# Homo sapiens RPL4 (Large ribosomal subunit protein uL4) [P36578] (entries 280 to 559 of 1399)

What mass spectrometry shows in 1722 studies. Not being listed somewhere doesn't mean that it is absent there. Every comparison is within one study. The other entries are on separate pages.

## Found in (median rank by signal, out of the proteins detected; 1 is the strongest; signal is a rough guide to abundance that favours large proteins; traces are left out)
U2OS cells; #110 of 4800 (20 studies, middle half 79 to 140)
MDA-MB-435 cells; #71 of 2000 (1 study)
memory T cells; #120 of 5500 (1 study)
U251 cells; #120 of 5400 (3 studies, 110 to 190)
SCC13 cells; #100 of 4400 (1 study)
HCC827 cells; #110 of 4500 (2 studies, 66 to 150)
KCNR cells; #150 of 8700 (1 study)
valve interstitial cells; #140 of 7600 (1 study)
HPB-ALL cells; #91 of 3200 (1 study)
MRC-5 cells (Homo sapiens with Simian adenovirus Y25 with Severe acute respiratory syndrome coronavirus 2); #120 of 5900 (1 study)
HEK293T cells (Homo sapiens with Human immunodeficiency virus 2); #46 of 820 (1 study)
LOUCY cells; #98 of 3600 (1 study)
Panc 10.05 cells; #120 of 5500 (1 study)
lung microvascular endothelial cells; #110 of 4600 (1 study)
THP-1 macrophages (Homo sapiens with Vaccinia virus); #140 of 7200 (1 study)
RH36 cells; #110 of 4300 (1 study)
SiHa cells (Homo sapiens with Human papillomavirus type 16); #100 of 3900 (1 study)
143B cells; #110 of 4500 (1 study)
HSMM-C3 cells; #100 of 4100 (1 study)
KARPAS-45 cells; #95 of 3400 (1 study)
CHLA-266 cells; #86 of 2700 (1 study)
VCaP cells; #130 of 6300 (2 studies, 120 to 140)
umbilical vein endothelial cells; #110 of 4100 (6 studies, 70 to 560)
MEL202 R625G-DEG cells; #150 of 7900 (1 study)
H1688 cells; #77 of 2200 (1 study)
Ewing sarcoma cells; #140 of 7300 (1 study)
H292 cells; #68 of 1700 (1 study)
N/TERT keratinocytes; #110 of 4700 (1 study)
KMS-34 cells; #110 of 4700 (1 study)
UMRC-2 cells; #82 of 2400 (1 study)
RC-K8 cells; #150 of 7800 (1 study)
PNT1A cells; #120 of 5300 (1 study)
SET-2 cells; #130 of 5900 (1 study)
MKL-1 cells (Homo sapiens with Merkel cell polyomavirus); #100 of 3900 (1 study)
aortic smooth muscle cells; #120 of 5300 (1 study)
THP-1 cells; #110 of 4400 (20 studies, middle half 75 to 150)
pelvis bone marrow; #120 of 5500 (1 study)
ALL-SIL cells; #97 of 3300 (1 study)
cultured breast cell line; #140 of 6900 (1 study)
bladder cancer cell lines; #120 of 4900 (1 study)
iPSC-derived neurons; #140 of 6800 (6 studies, 80 to 390)
HFE145 cells; #83 of 2400 (1 study)
prostate cancer cells; #110 of 4500 (4 studies, 27 to 340)
neural stem cells; #160 of 8400 (2 studies, 30 to 280)
SKM-1 cells; #130 of 6000 (1 study)
PANC-1 cells; #100 of 3800 (10 studies, middle half 98 to 130)
HL-60 cells; #120 of 4600 (6 studies, 57 to 200)
LPS141 cells; #140 of 6600 (1 study)
NCI-H838 cells; #97 of 3100 (1 study)
HFF-1 cells; #120 of 4700 (4 studies, 67 to 200)
cancer-associated fibroblasts; #140 of 6700 (2 studies, 110 to 180)
rectal cancer; #110 of 4000 (1 study)
LS1034 cells; #160 of 7900 (1 study)
HPNE cells; #90 of 2600 (2 studies, 85 to 94)
UM-UC-3 cells; #110 of 4100 (2 studies, 71 to 150)
NALM-6 cells; #160 of 8100 (1 study)
OCI-Ly1 cells; #160 of 7900 (1 study)
iPSC-derived dopaminergic neurons; #160 of 8800 (1 study)
hTERT RPE-1 cells; #150 of 7100 (3 studies, 95 to 200)
CuFi-5 cells; #110 of 3700 (1 study)
astrocytes (Homo sapiens with Severe acute respiratory syndrome coronavirus 2); #130 of 5600 (1 study)
C3A cells; #100 of 3400 (1 study)
H1792 cells; #96 of 2900 (1 study)
Hs 578T cells; #130 of 5600 (2 studies, 120 to 150)
A-498 cells; #130 of 5300 (2 studies, 73 to 190)
EA.hy926 cells; #160 of 7900 (2 studies, 99 to 220)
OVSAHO cells; #130 of 5000 (1 study)
pancreatic neuroendocrine neoplasm; #150 of 7000 (1 study)
ACH-3P cells; #92 of 2600 (1 study)
ovarian carcinoma; #120 of 4400 (1 study)
MDA-MB-231 cells; #120 of 4100 (40 studies, middle half 87 to 160)
CD3+ T cells; #100 of 3100 (1 study)
ME-1 cells; #140 of 5800 (1 study)
AsPC-1 cells; #120 of 4000 (3 studies, 110 to 140)
thymus; #100 of 3100 (1 study)
H1299 cells; #160 of 7300 (3 studies, 70 to 190)
MOLT-4 cells; #140 of 5600 (2 studies, 130 to 140)
N/TERT-1 keratinocytes; #150 of 6900 (1 study)
QH cells; #110 of 3500 (1 study)
Hs 766T cells; #90 of 2400 (2 studies, 87 to 94)
DKFZ-BT66 cells; #140 of 5700 (1 study)
MAST109 cells; #170 of 8700 (1 study)
KBM-7 cells; #160 of 7500 (1 study)
bone marrow mesenchymal stem cells; #120 of 4000 (3 studies, 70 to 210)
HFFF-TERT fibroblasts (Homo sapiens with human cytomegalovirus); #140 of 5800 (1 study)
gingival epithelial cells; #63 of 1100 (1 study)
SEM cells; #170 of 8100 (1 study)
C-28/I2 cells; #120 of 3800 (1 study)
MCF7 cells; #120 of 4100 (38 studies, middle half 78 to 180)
HFFF2 cells; #150 of 6700 (1 study)
HaCaT cells; #90 of 2300 (10 studies, middle half 72 to 130)
NB4 cells; #130 of 4900 (2 studies, 120 to 150)
RPMI-8226 cells; #130 of 4900 (3 studies, 51 to 350)
BPH1 cells; #76 of 1600 (1 study)
AMO-1 cells; #120 of 3900 (2 studies, 31 to 210)
RS4;11 cells; #150 of 5800 (1 study)
diffuse intrinsic pontine glioma cells; #99 of 2600 (1 study)
A549-hACE2 cells; #160 of 6700 (1 study)
HCC1937 cells; #120 of 4100 (1 study)
OE19 cells; #110 of 3200 (1 study)
SK-MEL-2 cells; #160 of 6600 (1 study)
dermal lymphatic endothelial cells; #130 of 4600 (1 study)
GSC456 glioblastoma stem cells; #160 of 7000 (1 study)
HFFF-TERT fibroblasts (Homo sapiens with Vaccinia virus); #160 of 6900 (2 studies, 69 to 260)
CaOV3 cells; #140 of 5000 (1 study)
BEAS-2B cells; #99 of 2500 (3 studies, 77 to 660)
MM.1S cells; #150 of 5600 (8 studies, middle half 110 to 210)
myoblasts; #100 of 2700 (2 studies, 78 to 130)
SK-N-SH cells (Homo sapiens with Severe acute respiratory syndrome coronavirus 2); #140 of 4600 (1 study)
osteosarcoma cells; #170 of 7100 (1 study)
epidermis; #86 of 1900 (5 studies, 84 to 470)
OVCAR-8 cells; #160 of 6000 (3 studies, 120 to 220)
conventional CD4+ T cells; #110 of 3000 (1 study)
A549-hACE2 cells (Homo sapiens with Severe acute respiratory syndrome coronavirus 2); #160 of 6700 (1 study)
NUGC-4 cells; #97 of 2300 (1 study)
liver metastasis; #170 of 7000 (1 study)
urothelial cells (Homo sapiens with BK polyomavirus); #180 of 7500 (1 study)
astrocytes (Homo sapiens with Human immunodeficiency virus 1 with Severe acute respiratory syndrome coronavirus 2); #150 of 5600 (1 study)
colon organoids; #120 of 3300 (3 studies, 100 to 380)
MKN45 cells; #100 of 2400 (1 study)
skin fibroblasts; #130 of 3900 (10 studies, middle half 100 to 160)
MDA-MB-415 cells; #130 of 4000 (1 study)
coronary artery endothelial cells; #130 of 3900 (4 studies, 71 to 330)
HSC-6 cells; #120 of 3200 (1 study)
RPTEC/TERT1 cells; #120 of 3300 (2 studies, 89 to 150)
WI-38 cells; #100 of 2500 (1 study)
MM6 cells; #160 of 5900 (1 study)
dentate gyrus; #140 of 4900 (1 study)
HepAD38 cells; #140 of 4400 (1 study)
PC-3 cells; #160 of 5800 (10 studies, middle half 100 to 210)
BT-549 cells; #160 of 5900 (4 studies, 28 to 230)
osteoblasts; #180 of 7100 (1 study)
KM12L4a cells; #160 of 5600 (1 study)
urothelial cells; #180 of 7500 (1 study)
SNU-C5 cells (Homo sapiens with Escherichia coli); #200 of 9100 (1 study)
MUTZ-3 cells; #140 of 4200 (1 study)
ovarian clear cell carcinoma cells; #160 of 6100 (1 study)
trophectoderm stem cells; #120 of 3000 (1 study)
SNU-C5 cells; #190 of 8000 (1 study)
ERα-CALUX cells; #150 of 4700 (1 study)
1BR3-hTERT cells; #180 of 7400 (1 study)
lung adenocarcinoma cells; #160 of 5600 (3 studies, 66 to 220)
ascending colon; #100 of 2300 (1 study)
blastocyst; #160 of 5800 (1 study)
induced neurons; #160 of 5900 (5 studies, 69 to 240)
HFFF-TERT fibroblasts; #180 of 6900 (2 studies, 71 to 290)
olfactory neuroepithelial cells; #120 of 2900 (1 study)
cerebral organoids; #160 of 5400 (9 studies, middle half 140 to 240)
C-33 A cells; #80 of 1400 (1 study)
dermal fibroblasts; #160 of 5300 (10 studies, middle half 99 to 220)
LM3 cells; #160 of 5300 (1 study)
endothelial cells; #110 of 2700 (2 studies)
HFFF-TERT fibroblasts (Homo sapiens with Human betaherpesvirus 5); #180 of 7000 (2 studies, 140 to 220)
Mast97 cells; #200 of 8700 (1 study)
H1975 cells; #120 of 3000 (1 study)
peripheral blood AML blasts; #160 of 5500 (1 study)
OSU-CLL cells; #64 of 840 (1 study)
bone marrow reticulocytes; #92 of 1700 (1 study)
regulatory T cells; #120 of 3100 (1 study)
cancer cell lines; #180 of 6900 (2 studies, 170 to 200)
Caki-2 cells; #100 of 2100 (2 studies, 74 to 130)
KURAMOCHI cells; #160 of 5100 (1 study)
Capan-2 cells; #110 of 2400 (3 studies, 80 to 230)
ML-2 cells; #170 of 5800 (1 study)
monocytes (Homo sapiens with Zika virus); #120 of 2800 (1 study)
LUHMES cells; #150 of 4700 (2 studies, 94 to 220)
T47D cells; #150 of 4300 (8 studies, middle half 140 to 180)
podocytes; #120 of 2700 (2 studies, 110 to 120)
HK-2 cells; #150 of 4600 (2 studies, 69 to 240)
LNCaP-abl cells; #98 of 1900 (1 study)
A673 cells; #180 of 5900 (2 studies, 81 to 270)
peripheral blood leukemia cells; #170 of 5600 (3 studies, 140 to 230)
kidney tubular epithelial cells; #220 of 9200 (1 study)
patient-derived tumoroids; #190 of 6600 (1 study)
RMG-1 cells; #120 of 2500 (1 study)
placenta barrier model; #190 of 7000 (1 study)
T cells; #140 of 3700 (7 studies, 51 to 1100)
Mono-Mac-6 cells; #180 of 6000 (1 study)
CD8+ T cells; #110 of 2400 (4 studies, 57 to 230)
TT cells; #210 of 8100 (1 study)
CFPAC-1 cells; #110 of 2200 (2 studies, 92 to 120)
giant cell tumor of bone cells; #200 of 7000 (1 study)
KGN cells; #150 of 4100 (3 studies, 120 to 150)
cardiac microtissue; #140 of 3300 (1 study)
low-density neutrophils; #130 of 3200 (1 study)
THP-1 macrophages; #130 of 3200 (11 studies, middle half 120 to 190)
BxPC-3 cells; #130 of 2800 (4 studies, 97 to 140)
internal thoracic artery endothelial cells; #130 of 3000 (1 study)
Caki-1 cells; #110 of 2200 (3 studies, 55 to 180)
glioblastoma stem cells; #130 of 2900 (2 studies, 86 to 180)
MFM223 and MDA-MB-231 cells; #200 of 6900 (1 study)
GP2d cells; #190 of 6200 (1 study)
UPMM3 cells; #140 of 3200 (1 study)
pericytes (Homo sapiens with Human immunodeficiency virus 1 with Severe acute respiratory syndrome coronavirus 2); #200 of 6500 (1 study)
SCaBER cells; #180 of 5400 (1 study)
WPMY-1 cells; #140 of 3100 (1 study)
MRC-5 cells; #140 of 3500 (3 studies, 52 to 150)
HK-2 cells (Homo sapiens with Severe acute respiratory syndrome coronavirus 2); #160 of 4300 (1 study)
pancreatic ductal adenocarcinoma cells; #93 of 1400 (1 study)
92-1 cells; #130 of 2900 (1 study)
myoblasts (Homo sapiens with Zika virus); #140 of 3300 (1 study)
PL-21 cells; #190 of 5700 (1 study)
HCC38 cells; #77 of 960 (1 study)
pericytes (Homo sapiens with Severe acute respiratory syndrome coronavirus 2); #200 of 6500 (1 study)
astrocytes; #170 of 4800 (2 studies, 120 to 230)
pancreatic stellate cells; #130 of 2600 (2 studies, 110 to 150)
trophoblast stem cells; #180 of 5200 (2 studies, 100 to 260)
MCF7 and T47D cells; #220 of 7400 (1 study)
breast cell lines; #120 of 2300 (1 study)
differentiated neural progenitor cells; #200 of 5900 (1 study)
dental pulp stem cells; #170 of 4400 (1 study)
ARPE-19 cells; #210 of 6600 (2 studies, 120 to 300)
renal proximal tubular epithelial cells (Homo sapiens with BK polyomavirus); #220 of 7500 (1 study)
mobilized peripheral blood CD34+ cells; #240 of 8300 (1 study)
keratinocytes; #170 of 4100 (6 studies, 85 to 520)
HPAC cells; #130 of 2400 (3 studies, 76 to 190)
skin dermal-epidermal junction; #79 of 920 (1 study)
CD8+ CAR-T cells; #210 of 6400 (1 study)
BT-20 cells; #200 of 6000 (2 studies, 190 to 220)
ChiPS4 cells; #160 of 3900 (1 study)
colon; #160 of 3500 (10 studies, middle half 110 to 190)
skin tumor; #160 of 3500 (2 studies, 140 to 170)
bone marrow plasma cells; #190 of 4900 (2 studies, 170 to 200)
renal proximal tubular epithelial cells; #230 of 7500 (1 study)
HFF-1 cells (Homo sapiens with Monkeypox virus); #150 of 3000 (1 study)
acute myeloid leukemia cells; #180 of 4300 (1 study)
iPSC-derived neuronal cells; #240 of 7600 (1 study)
esophageal epithelium; #140 of 2500 (1 study)
bone marrow stromal stem cells; #160 of 3700 (1 study)
leukemic stem/progenitor cells; #240 of 7800 (1 study)
induced hepatocytes; #210 of 5900 (1 study)
JJN-3 cells; #250 of 8400 (1 study)
AC16 cells (Homo sapiens with Severe acute respiratory syndrome coronavirus 2); #180 of 4400 (1 study)
maternal-fetal contact region; #95 of 1200 (1 study)
breast tumor; #160 of 3200 (9 studies, middle half 140 to 180)
pelvis; #200 of 5400 (1 study)
foreskin fibroblasts; #150 of 3000 (3 studies, 88 to 400)
iPSC-derived neural cells; #260 of 8300 (1 study)
colorectal adenoma; #200 of 5200 (2 studies, 180 to 220)
embryo; #97 of 1200 (1 study)
Huh-7 Lunet cells; #150 of 2700 (1 study)
peripheral blood leukocytes; #180 of 4100 (1 study)
melanoma; #240 of 7300 (3 studies, 220 to 260)
LGG275 astrocytoma cells; #210 of 5300 (1 study)
epithelial cells; #150 of 2900 (1 study)
MCF7-TR cells; #100 of 1300 (1 study)
urothelial tumor cells; #180 of 3700 (1 study)
Purkinje cells; #170 of 3400 (1 study)
NCI-H1568 cells; #240 of 7200 (1 study)
air-liquid interface bronchial epithelial cultures (Homo sapiens with Rhinovirus C); #130 of 1900 (1 study)
embryoid bodies; #250 of 7200 (1 study)
differentiated SH-SY5Y cells; #110 of 1300 (1 study)
vertebra; #220 of 5700 (1 study)
Patu-T cells; #150 of 2800 (1 study)
HGEK-16 gingival keratinocytes; #160 of 3100 (1 study)
Tig120 fibroblasts; #170 of 3500 (1 study)
intervertebral disc (Homo sapiens with Mycobacterium tuberculosis); #110 of 1400 (1 study)
distal colon; #120 of 1600 (1 study)
HCT-15 cells; #230 of 5900 (2 studies, 45 to 410)
bone marrow leukemic blasts; #140 of 2200 (1 study)
gingival fibroblasts (Homo sapiens with Human alphaherpesvirus 1); #210 of 5200 (1 study)
NCI-H292 cells; #140 of 2000 (1 study)
neuroepithelial stem cells; #170 of 3200 (1 study)
SNU-475 cells; #97 of 1000 (1 study)
AML blasts; #230 of 5800 (2 studies, 170 to 290)
MO3.13 cells; #120 of 1700 (4 studies, 87 to 420)
oral squamous cell carcinoma tissue; #130 of 1700 (1 study)
neural stem cell spheroids; #160 of 2600 (1 study)
proximal colon; #120 of 1600 (1 study)
urothelial tumoroids; #190 of 3800 (1 study)
adrenal gland; #250 of 6300 (3 studies, 150 to 580)
nasal epithelium ALI culture (Homo sapiens with Severe acute respiratory syndrome coronavirus 2); #200 of 4300 (1 study)
granulosa cells; #200 of 4000 (4 studies, 140 to 460)
colorectal cancer organoids; #250 of 6200 (3 studies, 67 to 780)
bone marrow mesenchymal stromal cells; #220 of 4800 (2 studies, 140 to 290)
BT-474 cells; #240 of 5800 (4 studies, 70 to 460)
dermal microvascular endothelial cells; #260 of 6700 (2 studies, 93 to 420)
NCI-H929 cells; #290 of 8500 (1 study)
PeTa cells; #190 of 3700 (1 study)
lung tumor; #220 of 4700 (5 studies, 160 to 390)